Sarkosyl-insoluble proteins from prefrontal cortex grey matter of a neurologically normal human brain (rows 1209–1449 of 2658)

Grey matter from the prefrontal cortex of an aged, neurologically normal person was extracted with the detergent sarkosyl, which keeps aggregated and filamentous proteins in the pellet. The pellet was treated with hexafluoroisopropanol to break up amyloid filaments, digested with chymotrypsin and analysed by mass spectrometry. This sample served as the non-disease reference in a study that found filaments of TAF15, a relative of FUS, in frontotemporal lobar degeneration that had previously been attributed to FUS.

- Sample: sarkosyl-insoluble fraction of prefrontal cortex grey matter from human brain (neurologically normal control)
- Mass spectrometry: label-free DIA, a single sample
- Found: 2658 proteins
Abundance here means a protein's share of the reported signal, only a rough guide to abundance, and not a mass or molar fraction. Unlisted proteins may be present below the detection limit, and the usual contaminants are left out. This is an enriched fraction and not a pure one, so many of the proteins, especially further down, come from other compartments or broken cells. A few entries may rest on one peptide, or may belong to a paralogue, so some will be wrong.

Rank	Gene	Description	Amount (ppm)	Known location
1209	RUFY2	RUN and FYVE domain-containing protein 2	95	nucleus
1210	DYNLT3	Dynein light chain Tctex-type 3	95	nucleus and cytoplasm
1211	SMU1	WD40 repeat-containing protein SMU1	95	cytoplasm and nucleus
1212	PLAA	Phospholipase A-2-activating protein	95	nucleus and cytoplasm
1213	NUBPL	Iron-sulfur cluster transfer protein NUBPL	95	mitochondrion
1214	PFKM	ATP-dependent 6-phosphofructokinase, muscle type	95	cytoplasm
1215	CLDN11	Claudin-11	95	cell junction and tight junction
1216	MRPS2	Small ribosomal subunit protein uS2m	95	mitochondrion
1217	RUFY3	Protein RUFY3	94	cytoplasm and endomembrane system
1218	RAB31	Ras-related protein Rab-31	94	Golgi and early endosome
1219	SPCS3	Signal peptidase complex subunit 3	94	endoplasmic reticulum
1220	PRKRA	Interferon-inducible double-stranded RNA-dependent protein kinase activator A	94	cytoplasm and perinuclear region
1221	CSRP1	Cysteine and glycine-rich protein 1	94	nucleus
1222	TNS3	Tensin-3	94	cell junction and focal adhesion
1223	EPHA4	Ephrin type-A receptor 4	94	cell membrane and cell projection
1224	ARHGAP35	Rho GTPase-activating protein 35	94	cytoplasm and cytoskeleton
1225	SNX30	Sorting nexin-30	94	early endosome membrane
1226	Q6ZUG5	Uncharacterized protein FLJ43738	93	
1227	NOP58	Nucleolar protein 58	93	nucleus and nucleolus
1228	PPP1R9B	Neurabin-2	93	cytoplasm and cytoskeleton
1229	FGG	Fibrinogen gamma chain	93	secreted
1230	S100A8	Protein S100-A8	93	secreted and cytoplasm
1231	AIDA	Axin interactor, dorsalization-associated protein	93	
1232	RRAGA	Ras-related GTP-binding protein A	93	cytoplasm and nucleus
1233	GLRX3	Glutaredoxin-3	93	cytoplasm and cytosol
1234	CCDC88A	Girdin	93	cell membrane and cytoplasm
1235	MAP2	Microtubule-associated protein 2	92	cytoplasm and cytoskeleton
1236	NUDT3	Diphosphoinositol polyphosphate phosphohydrolase 1	92	cytoplasm and nucleus
1237	GSPT2	Eukaryotic peptide chain release factor GTP-binding subunit ERF3B	92	cytoplasm
1238	RAB3C	Ras-related protein Rab-3C	92	cell membrane
1239	TMEM70	Transmembrane protein 70, mitochondrial	92	mitochondrion
1240	PTPRK	Receptor-type tyrosine-protein phosphatase kappa	92	cell junction and adherens junction
1241	PTEN	Phosphatidylinositol 3,4,5-trisphosphate 3-phosphatase and dual-specificity protein phosphatase PTEN	92	cytoplasm and nucleus
1242	GABRA2	Gamma-aminobutyric acid receptor subunit alpha-2	92	postsynaptic cell membrane and cell membrane
1243	RAB3GAP1	Rab3 GTPase-activating protein catalytic subunit	92	cytoplasm and endoplasmic reticulum
1244	PRMT1	Protein arginine N-methyltransferase 1	92	nucleus and nucleoplasm
1245	PPIB	Peptidyl-prolyl cis-trans isomerase B	91	virion and endoplasmic reticulum
1246	CENPF	Centromere protein F	91	cytoplasm and perinuclear region
1247	SGSM1	Small G protein signaling modulator 1	91	Golgi and cytoplasmic vesicle membrane
1248	RMND1	Required for meiotic nuclear division protein 1 homolog	91	mitochondrion
1249	RHOG	Rho-related GTP-binding protein RhoG	91	cell membrane
1250	ANXA5	Annexin A5	91	
1251	TBC1D9B	TBC1 domain family member 9B	91	membrane
1252	DBNL	Drebrin-like protein	90	cytoplasm and cytoskeleton
1253	PEX5L	PEX5-related protein	90	cytoplasm and membrane
1254	RBBP4	Histone-binding protein RBBP4	90	nucleus and chromosome
1255	ALDH2	Aldehyde dehydrogenase, mitochondrial	90	mitochondrion
1256	CENPV	Centromere protein V	90	chromosome and centromere
1257	BOP1	Ribosome biogenesis protein BOP1	90	nucleus and nucleolus
1258	GIPC1	PDZ domain-containing protein GIPC1	90	cytoplasm and membrane
1259	NPEPPS	Puromycin-sensitive aminopeptidase	89	cytoplasm and cytosol
1260	ISOC2	Isochorismatase domain-containing protein 2	89	cytoplasm and nucleus
1261	ITIH3	Inter-alpha-trypsin inhibitor heavy chain H3	89	secreted
1262	LIMK1	LIM domain kinase 1	89	cytoplasm and nucleus
1263	MTCH1	Mitochondrial carrier homolog 1	89	mitochondrion
1264	FBXO34	F-box only protein 34	89	
1265	SMAP1	Stromal membrane-associated protein 1	89	cell membrane
1266	ARRB2	Beta-arrestin-2	89	cytoplasm and nucleus
1267	NTRK2	BDNF/NT-3 growth factors receptor	89	cell membrane and endosome membrane
1268	EIF1AY/EIF1AX	Eukaryotic translation initiation factor 1A, Y-chromosomal	89	cytoplasm
1269	GRIA3	Glutamate receptor 3	89	cell membrane and postsynaptic cell membrane
1270	RAB2B	Ras-related protein Rab-2B	88	cell membrane and endoplasmic reticulum
1271	KIAA1755	Uncharacterized protein KIAA1755	88	
1272	HSPA12B	Heat shock 70 kDa protein 12B	88	
1273	HTRA2	Serine protease HTRA2, mitochondrial	88	mitochondrion and endoplasmic reticulum
1274	WDFY1	WD repeat and FYVE domain-containing protein 1	88	early endosome
1275	RBM8A	RNA-binding protein 8A	88	nucleus and cytoplasm
1276	ROBO2	Roundabout homolog 2	88	membrane
1277	MED24	Mediator of RNA polymerase II transcription subunit 24	88	nucleus
1278	PDE12	2',5'-phosphodiesterase 12	88	mitochondrion
1279	PMPCA	Mitochondrial-processing peptidase subunit alpha	88	mitochondrion
1280	PPP1R3F	Protein phosphatase 1 regulatory subunit 3F	88	membrane
1281	ACAA1	3-ketoacyl-CoA thiolase, peroxisomal	88	peroxisome
1282	RBM10	RNA-binding protein 10	88	nucleus
1283	PRPF8	Pre-mRNA-processing-splicing factor 8	88	nucleus
1284	DGKI	Diacylglycerol kinase iota	88	cell projection and axon
1285	PDE1B	Dual specificity calcium/calmodulin-dependent 3',5'-cyclic nucleotide phosphodiesterase 1B	88	cytoplasm and cytosol
1286	SDHAF1	Succinate dehydrogenase assembly factor 1, mitochondrial	88	mitochondrion
1287	CLCN7	H(+)/Cl(-) exchange transporter 7	88	lysosome
1288	DDX19B	ATP-dependent RNA helicase DDX19B	88	cytoplasm and nucleus
1289	C2orf69	Mitochondrial protein C2orf69	87	mitochondrion
1290	OLA1	Obg-like ATPase 1	87	cytoplasm and nucleus
1291	UBE2N	Ubiquitin-conjugating enzyme E2 N	87	nucleus and cytoplasm
1292	OXR1	Oxidation resistance protein 1	87	mitochondrion
1293	PITPNM1	Membrane-associated phosphatidylinositol transfer protein 1	87	cytoplasm and Golgi
1294	FAF1	FAS-associated factor 1	87	nucleus
1295	RPL23A	Large ribosomal subunit protein uL23	86	cytoplasm and nucleus
1296	MSI2	RNA-binding protein Musashi homolog 2	86	cytoplasm
1297	CPSF4	Cleavage and polyadenylation specificity factor subunit 4	86	nucleus
1298	ELAVL4	ELAV-like protein 4	86	cytoplasm and perikaryon
1299	FAM171A2	Protein FAM171A2	86	membrane
1300	SNX12	Sorting nexin-12	86	membrane
1301	FXR1	RNA-binding protein FXR1	86	cytoplasm and cytoplasmic ribonucleoprotein granule
1302	SLC23A2	Solute carrier family 23 member 2	86	cell membrane
1303	CMPK2	UMP-CMP kinase 2, mitochondrial	86	mitochondrion
1304	TRNT1	CCA tRNA nucleotidyltransferase 1, mitochondrial	86	mitochondrion and cytoplasm
1305	BTN3A3	Butyrophilin subfamily 3 member A3	85	cell membrane
1306	HTATSF1	17S U2 SnRNP complex component HTATSF1	85	nucleus and chromosome
1307	PPP6C	Serine/threonine-protein phosphatase 6 catalytic subunit	85	mitochondrion and cytoplasm
1308	MMAA	Methylmalonic aciduria type A protein, mitochondrial	85	mitochondrion and cytoplasm
1309	RHOB	Rho-related GTP-binding protein RhoB	85	late endosome membrane and cell membrane
1310	PPM1F	Protein phosphatase 1F	85	
1311	ITPR1	Inositol 1,4,5-trisphosphate-gated calcium channel ITPR1	85	endoplasmic reticulum and cytoplasmic vesicle
1312	RAD23B	UV excision repair protein RAD23 homolog B	85	nucleus and cytoplasm
1313	AAK1	AP2-associated protein kinase 1	85	cell membrane and membrane
1314	DNAJC11	DnaJ homolog subfamily C member 11	85	mitochondrion
1315	MRPL23	Large ribosomal subunit protein uL23m	85	mitochondrion
1316	SEPTIN3	Neuronal-specific septin-3	85	cytoplasm and cytoskeleton
1317	RAB3GAP2	Rab3 GTPase-activating protein non-catalytic subunit	85	cytoplasm and endoplasmic reticulum
1318	DYNC1LI2	Cytoplasmic dynein 1 light intermediate chain 2	85	cytoplasm and cytoskeleton
1319	PDPK1	3-phosphoinositide-dependent protein kinase 1	85	cytoplasm and nucleus
1320	NXF1	Nuclear RNA export factor 1	84	nucleus and nucleoplasm
1321	UBE3C	Ubiquitin-protein ligase E3C	84	
1322	MRPL46	Large ribosomal subunit protein mL46	84	mitochondrion
1323	SRSF4	Serine/arginine-rich splicing factor 4	84	nucleus
1324	DLGAP4	Disks large-associated protein 4	84	membrane
1325	ABCA7	Phospholipid-transporting ATPase ABCA7	84	cell membrane and Golgi
1326	KPNB1	Importin subunit beta-1	84	cytoplasm and nucleus
1327	CHD4	Chromodomain-helicase-DNA-binding protein 4	84	nucleus and cytoplasm
1328	MFF	Mitochondrial fission factor	84	mitochondrion and peroxisome
1329	ACACA	Acetyl-CoA carboxylase 1	84	cytoplasm and cytosol
1330	PRPF31	U4/U6 small nuclear ribonucleoprotein Prp31	83	nucleus and cajal body
1331	PTPDC1	Protein tyrosine phosphatase domain-containing protein 1	83	
1332	QSOX1	Sulfhydryl oxidase 1	83	Golgi and secreted
1333	ZNF28	Zinc finger protein 28	83	nucleus
1334	RPL38	Large ribosomal subunit protein eL38	83	cytoplasm
1335	MRAS	Ras-related protein M-Ras	82	cell membrane
1336	TECR	Very-long-chain enoyl-CoA reductase	82	endoplasmic reticulum
1337	SV2B	Synaptic vesicle glycoprotein 2B	82	cytoplasmic vesicle and secretory vesicle
1338	EVL	Ena/VASP-like protein	82	cytoplasm and cytoskeleton
1339	TIAL1	Nucleolysin TIAR	82	nucleus and cytoplasm
1340	ETFA	Electron transfer flavoprotein subunit alpha, mitochondrial	82	mitochondrion
1341	ATP8A1	Phospholipid-transporting ATPase IA	82	cytoplasmic vesicle and secretory vesicle
1342	GAD2	Glutamate decarboxylase 2	82	cytoplasm and cytosol
1343	FGF12	Fibroblast growth factor 12	82	nucleus
1344	HSPH1	Heat shock protein 105 kDa	82	cytoplasm
1345	SEC13	Protein SEC13 homolog	82	cytoplasmic vesicle and copii-coated vesicle membrane
1346	GLIPR2	Golgi-associated plant pathogenesis-related protein 1	81	Golgi
1347	FECH	Ferrochelatase, mitochondrial	81	mitochondrion
1348	PIK3C2A	Phosphatidylinositol 4-phosphate 3-kinase C2 domain-containing subunit alpha	81	cell membrane and cytoplasmic vesicle
1349	GART	Trifunctional purine biosynthetic protein adenosine-3	81	
1350	PRP4K	Serine/threonine-protein kinase PRP4 homolog	81	nucleus and chromosome
1351	NFKB1	Nuclear factor NF-kappa-B p105 subunit	81	cytoplasm and nucleus
1352	CNKSR2	Connector enhancer of kinase suppressor of ras 2	81	cytoplasm and membrane
1353	TAGLN3	Transgelin-3	81	
1354	PICALM	Phosphatidylinositol-binding clathrin assembly protein	81	cell membrane and membrane
1355	PCYT2	Ethanolamine-phosphate cytidylyltransferase	81	
1356	LAMTOR4	Ragulator complex protein LAMTOR4	81	lysosome
1357	INPP4A	Inositol polyphosphate-4-phosphatase type I A	81	early endosome membrane and recycling endosome membrane
1358	SYNPR	Synaptoporin	81	cytoplasmic vesicle and secretory vesicle
1359	DCTN4	Dynactin subunit 4	81	cytoplasm and cytoskeleton
1360	PITPNM3	Membrane-associated phosphatidylinositol transfer protein 3	81	endomembrane system
1361	RBM6	RNA-binding protein 6	81	nucleus
1362	C4A	Complement C4-A	81	secreted and synapse
1363	KIF26B	Kinesin-like protein KIF26B	81	cytoplasm and cytoskeleton
1364	ITSN1	Intersectin-1	81	endomembrane system and synapse
1365	FAM168B	Myelin-associated neurite-outgrowth inhibitor	81	cytoplasm and perinuclear region
1366	CASTOR2	Cytosolic arginine sensor for mTORC1 subunit 2	81	cytoplasm and cytosol
1367	EIF5A	Eukaryotic translation initiation factor 5A-1	80	cytoplasm and nucleus
1368	BRSK2	Serine/threonine-protein kinase BRSK2	80	cytoplasm and cytoskeleton
1369	GSK3B	Glycogen synthase kinase-3 beta	80	cytoplasm and nucleus
1370	GABRB3	Gamma-aminobutyric acid receptor subunit beta-3	80	postsynaptic cell membrane and cell membrane
1371	DGCR8	Microprocessor complex subunit DGCR8	80	nucleus and nucleolus
1372	CCT6A	T-complex protein 1 subunit zeta	80	cytoplasm
1373	DOCK3	Dedicator of cytokinesis protein 3	80	cytoplasm
1374	UBLCP1	Ubiquitin-like domain-containing CTD phosphatase 1	80	nucleus
1375	LACTB2	Endoribonuclease LACTB2	80	mitochondrion
1376	FOXRED1	FAD-dependent oxidoreductase domain-containing protein 1	80	mitochondrion
1377	GALK1	Galactokinase	80	
1378	COX7A1	Cytochrome c oxidase subunit 7A1, mitochondrial	80	mitochondrion
1379	RGS6	Regulator of G-protein signaling 6	79	cytoplasm and cytosol
1380	NT5DC3	5'-nucleotidase domain-containing protein 3	79	
1381	GSTM2	Glutathione S-transferase Mu 2	79	cytoplasm
1382	DDX27/DDX31	Probable ATP-dependent RNA helicase DDX27	79	nucleus and nucleolus
1383	FUBP3	Far upstream element-binding protein 3	79	nucleus
1384	EIPR1	EARP and GARP complex-interacting protein 1	79	Golgi
1385	NKIRAS1	NF-kappa-B inhibitor-interacting Ras-like protein 1	79	cytoplasm
1386	RPA2	Replication protein A 32 kDa subunit	79	nucleus and pml body
1387	VPS39	Vam6/Vps39-like protein	79	cytoplasm and lysosome
1388	STRN4	Striatin-4	79	cytoplasm
1389	DNAJB6	DnaJ homolog subfamily B member 6	79	cytoplasm and perinuclear region
1390	TAOK2	Serine/threonine-protein kinase TAO2	79	cytoplasmic vesicle membrane and cytoplasm
1391	ZNF326	DBIRD complex subunit ZNF326	78	nucleus
1392	B2M	Beta-2-microglobulin	78	secreted and cell surface
1393	CEP170	Centrosomal protein of 170 kDa	78	cytoplasm and cytoskeleton
1394	PSMA7	Proteasome subunit alpha type-7	78	cytoplasm and nucleus
1395	SKIC2	Superkiller complex protein 2	78	nucleus and cytoplasm
1396	RIMS2	Regulating synaptic membrane exocytosis protein 2	78	cell membrane and synapse
1397	NPLOC4	Nuclear protein localization protein 4 homolog	78	cytoplasm and cytosol
1398	ATRX	Transcriptional regulator ATRX	78	nucleus and chromosome
1399	ZNF638	Zinc finger protein 638	78	nucleus
1400	VPS4A	Vacuolar protein sorting-associated protein 4A	78	late endosome membrane and midbody
1401	ZFYVE1	Zinc finger FYVE domain-containing protein 1	77	Golgi and endoplasmic reticulum
1402	MRPL45	Large ribosomal subunit protein mL45	77	mitochondrion
1403	RPL15	Large ribosomal subunit protein eL15	77	cytoplasm
1404	MYO1C	Unconventional myosin-Ic	77	cytoplasm and nucleus
1405	HSPE1	10 kDa heat shock protein, mitochondrial	77	mitochondrion
1406	COX6A1	Cytochrome c oxidase subunit 6A1, mitochondrial	77	mitochondrion
1407	PABPC1L2A	Polyadenylate-binding protein 1-like 2	77	
1408	TP53BP1	TP53-binding protein 1	77	nucleus and chromosome
1409	EIF3H	Eukaryotic translation initiation factor 3 subunit H	77	cytoplasm
1410	LGALSL	Galectin-related protein	77	
1411	C3orf33	Protein C3orf33	77	membrane and secreted
1412	DCTN1	Dynactin subunit 1	77	cytoplasm and cytoskeleton
1413	SYNE2	Nesprin-2	77	nucleus and sarcoplasmic reticulum membrane
1414	FRMPD4	FERM and PDZ domain-containing protein 4	76	cell projection and dendritic spine
1415	NOP56	Nucleolar protein 56	76	nucleus and nucleolus
1416	MCAT	Malonyl-CoA-acyl carrier protein transacylase, mitochondrial	76	mitochondrion
1417	PDK1	[Pyruvate dehydrogenase (acetyl-transferring)] kinase isozyme 1, mitochondrial	76	mitochondrion
1418	CADM3	Cell adhesion molecule 3	76	cell membrane and cell junction
1419	IGHA1	Immunoglobulin heavy constant alpha 1	76	secreted and cell membrane
1420	NHERF2	Na(+)/H(+) exchange regulatory cofactor NHE-RF2	76	endomembrane system and nucleus
1421	DDX28	Probable ATP-dependent RNA helicase DDX28	76	nucleus and mitochondrion
1422	DDRGK1	DDRGK domain-containing protein 1	76	endoplasmic reticulum
1423	RBM42	RNA-binding protein 42	76	nucleus and cytoplasm
1424	TSTD1	Thiosulfate:glutathione sulfurtransferase	76	cytoplasm and perinuclear region
1425	DOC2A	Double C2-like domain-containing protein alpha	76	lysosome and cytoplasmic vesicle
1426	PTPRD	Receptor-type tyrosine-protein phosphatase delta	76	membrane
1427	NDUFAF4	NADH dehydrogenase [ubiquinone] 1 alpha subcomplex assembly factor 4	76	mitochondrion and membrane
1428	ZFYVE21	Zinc finger FYVE domain-containing protein 21	76	cell junction and focal adhesion
1429	ZC3HAV1	Zinc finger CCCH-type antiviral protein 1	75	cytoplasm and nucleus
1430	PEX5	Peroxisomal targeting signal 1 receptor	75	cytoplasm and cytosol
1431	MTFMT	Methionyl-tRNA formyltransferase, mitochondrial	75	mitochondrion
1432	VAMP2	Vesicle-associated membrane protein 2	75	cytoplasmic vesicle and secretory vesicle
1433	TIPRL	TIP41-like protein	75	cytoplasm
1434	LRRC47	Leucine-rich repeat-containing protein 47	75	
1435	ODF2	Outer dense fiber protein 2	75	cytoplasm and cytoskeleton
1436	MAGOH/MAGOHB	Protein mago nashi homolog	75	nucleus and cytoplasm
1437	SDHC	Succinate dehydrogenase cytochrome b560 subunit, mitochondrial	75	mitochondrion
1438	RBM15B	Putative RNA-binding protein 15B	75	nucleus and nucleoplasm
1439	AGPAT5	1-acyl-sn-glycerol-3-phosphate acyltransferase epsilon	75	endoplasmic reticulum and nucleus
1440	PSMB3	Proteasome subunit beta type-3	75	cytoplasm and nucleus
1441	NANS	N-acetylneuraminate-9-phosphate synthase	75	
1442	HPCA	Neuron-specific calcium-binding protein hippocalcin	75	cytoplasm and cytosol
1443	SH3BGRL2	SH3 domain-binding glutamic acid-rich-like protein 2	75	nucleus
1444	PKP2	Plakophilin-2	75	nucleus and cell junction
1445	GRIA1	Glutamate receptor 1	74	cell membrane and endoplasmic reticulum
1446	PLD3	5'-3' exonuclease PLD3	74	endoplasmic reticulum and lysosome
1447	AP1G1	AP-1 complex subunit gamma-1	74	Golgi and cytoplasmic vesicle
1448	TBK1	Serine/threonine-protein kinase TBK1	74	cytoplasm
1449	PIK3R1	Phosphatidylinositol 3-kinase regulatory subunit alpha	74	